**VIT_08s0056g00500 (Uncharacterized protein), Vitis vinifera**

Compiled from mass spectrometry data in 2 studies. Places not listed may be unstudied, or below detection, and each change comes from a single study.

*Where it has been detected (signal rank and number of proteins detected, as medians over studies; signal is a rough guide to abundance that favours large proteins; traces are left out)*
leaf petiole  #1400 of 3900 (1 study)
leaf petiole (Vitis vinifera with Grapevine red blotch virus)  #1700 of 4000 (1 study)
leaf  #1400 of 2300 (1 study)
young leaf (Vitis vinifera with Grapevine red blotch virus)  #1600 of 2400 (1 study)
young leaf  #1600 of 2400 (1 study)
leaf (Vitis vinifera with Grapevine red blotch virus)  #1700 of 2400 (1 study)

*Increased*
veraison vs pre-veraison — berry mesocarp of Niagara Rosada grapevine — 1.9× (n=3)
post-veraison vs pre-veraison — berry mesocarp of Niagara Rosada grapevine — 3.9× (n=3)
post-veraison vs veraison — berry mesocarp of Niagara Rosada grapevine — 2.1× (n=3)